Troponin I, fast skeletal muscle (Tnni2), Mus musculus [P13412]

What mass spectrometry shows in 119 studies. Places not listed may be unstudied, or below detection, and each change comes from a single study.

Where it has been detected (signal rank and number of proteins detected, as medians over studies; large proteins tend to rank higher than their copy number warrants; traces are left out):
diaphragm; rank 18 of 6100 (1 study)
extensor digitorum longus muscle; rank 16 of 3400 (2 studies, 14 to 17)
flexor digitorum brevis muscle; rank 14 of 1700 (1 study)
gastrocnemius muscle; rank 17 of 2300 (8 studies, middle half 14 to 20)
muscle-tendon junction; rank 22 of 3400 (1 study)
muscle; rank 24 of 3500 (3 studies, 21 to 50)
skeletal muscle; rank 28 of 3000 (18 studies, middle half 16 to 36)
tibialis anterior muscle; rank 28 of 1900 (4 studies, 16 to 50)
quadriceps muscle; rank 42 of 3100 (3 studies, 21 to 69)
soleus muscle; rank 43 of 2700 (9 studies, middle half 27 to 65)
triceps brachii muscle; rank 42 of 2000 (1 study)
rectus femoris muscle; rank 64 of 2700 (1 study)
plantaris muscle; rank 33 of 300 (1 study)
skeletal muscle fibers; rank 120 of 1500 (3 studies, 6 to 140)
bone marrow; rank 300 of 2600 (3 studies, 270 to 830)
pelvis; rank 590 of 6100 (1 study)
subcutaneous white adipose tissue; rank 730 of 7100 (2 studies, 550 to 920)
neuroblastoma tumor; rank 810 of 8200 (2 studies, 510 to 1100)
C2C12 myotubes; rank 560 of 3800 (3 studies, 190 to 1900)
brown adipose tissue; rank 610 of 4300 (11 studies, middle half 380 to 1500)
back skin; rank 590 of 3600 (1 study)
forearm bone; rank 860 of 6400 (1 study)
dorsal root ganglion; rank 940 of 7600 (2 studies, 440 to 1400)
skin; rank 700 of 2600 (4 studies, 150 to 1700)
tendon; rank 740 of 3000 (2 studies, 64 to 1400)
forepaw; rank 840 of 3500 (1 study)
prostate; rank 870 of 3100 (2 studies, 290 to 1500)
bone marrow neutrophils; rank 1200 of 3400 (1 study)
mammary xenograft tumor (Homo sapiens with Mus musculus); rank 2000 of 8100 (1 study)
sciatic nerve; rank 1900 of 6400 (5 studies, 410 to 4600)
adipose tissue; rank 2500 of 6500 (1 study)
lung; rank 2200 of 5000 (5 studies, 1200 to 4800)
CD4+ T cells; rank 2700 of 7200 (2 studies, 1000 to 4400)
subcutaneous adipose tissue; rank 2600 of 6200 (2 studies, 120 to 5200)
colon (Mus musculus with Citrobacter rodentium); rank 2600 of 4700 (1 study)
spermatogonia; rank 2600 of 4600 (1 study)
liver; rank 2700 of 4900 (10 studies, middle half 1400 to 3100)
primary myoblasts; rank 2500 of 4100 (1 study)
muscle stem cells; rank 3100 of 5900 (2 studies, 2100 to 4000)
femur; rank 3300 of 6200 (1 study)
AML cells; rank 3200 of 5600 (1 study)

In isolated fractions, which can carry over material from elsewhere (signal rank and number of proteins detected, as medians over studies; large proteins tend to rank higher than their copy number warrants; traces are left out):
skeletal muscle, insoluble fraction; rank 5 of 1800 (1 study)
skeletal muscle, myofibrillar fraction; rank 27 of 1100 (1 study)
skeletal muscle, soluble fraction; rank 76 of 3100 (1 study)
triceps brachii muscle, myofibrillar fraction; rank 40 of 460 (1 study)
skeletal muscle, cytosol; rank 78 of 1500 (1 study)
lung, nuclear extract; rank 170 of 7400 (1 study)
gastrocnemius muscle, soluble fraction; rank 160 of 4300 (1 study)
triceps brachii muscle, soluble fraction; rank 100 of 720 (1 study)
sciatic nerve, myelin; rank 150 of 1000 (1 study)
skeletal muscle, mitochondria; rank 190 of 1000 (1 study)
blood plasma, extracellular vesicles; rank 240 of 1500 (1 study)
C2C12 myotubes, culture medium; rank 320 of 1200 (1 study)
brown adipose tissue, mitochondria; rank 680 of 4300 (1 study)

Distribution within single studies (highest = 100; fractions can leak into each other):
skeletal muscle 100, heart 3, liver 3, cerebellum 3, down to kidney 3
muscle-tendon junction 100, skeletal muscle 88, tendon 19
skeletal muscle 100, bone marrow 1, subcutaneous white adipose tissue 1, heart 1, down to brain 1
paw skin 100, sciatic nerve 94, dorsal spinal cord 4

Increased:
Rbm20-R636Q homozygous (DCM) vs wild type, both given PBS — hearts of mice — 6.1× (n=4)
Rbm20 P635L knock-in vs wild type — NP-40 soluble fraction of left ventricles of 14-17 week old mice — 3.8× (n=6)
Rbm20 R636Q knock-in vs wild type — NP-40 soluble fraction of left ventricles of 14-17 week old mice — 3.1× (n=6)
ERK inhibitor (24 h) vs DMSO — primary myoblasts isolated from mouse gastrocnemius muscle and expanded in culture — 14× (n=3)

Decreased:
COX10 knockout vs wild type — gastrocnemius muscle of adult male mice — 2.5× (n=3)

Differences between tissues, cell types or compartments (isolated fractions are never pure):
heart vs skeletal muscle — Mus musculus — 29× lower (n=4)
kidney vs liver, ZT10 — Mus musculus nuclear extract — quantified only in Liver ZT10 (n=3)
type IIa vs type I fibers — myosin-heavy-chain-immunolabeled, laser-microdissected skeletal muscle fibers from soleus and tibialis anterior of wild-type mice — 1.7× higher (n=13)
type IIb vs type I fibers — myosin-heavy-chain-immunolabeled, laser-microdissected skeletal muscle fibers from soleus and tibialis anterior of wild-type mice — 4.5× higher (n=15)
type IIx vs type I fibers — myosin-heavy-chain-immunolabeled, laser-microdissected skeletal muscle fibers from soleus and tibialis anterior of wild-type mice — 3.3× higher (n=13)
fast-twitch vs slow-twitch fibres, wild type — single skeletal muscle fibres from mice — 38× higher (n=4)
tendon vs central muscle — soleus muscle of mice, dissected into parts — 4.7× lower (n=4)
tendon vs muscle-tendon junction — soleus muscle of mice, dissected into parts — 5.5× lower (n=4)